**TGGT1_218820 (alba 2), Toxoplasma gondii**

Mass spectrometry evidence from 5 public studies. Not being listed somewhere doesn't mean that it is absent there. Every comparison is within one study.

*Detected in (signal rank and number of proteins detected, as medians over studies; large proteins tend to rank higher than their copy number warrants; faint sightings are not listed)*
* tachyzoites	rank 400 of 4400 (3 studies, 220 to 640)
* cultured cells	rank 330 of 2600 (1 study)

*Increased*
* cultured human cells; Toxoplasma gondii infection vs uninfected: quantified only in infected (n=6)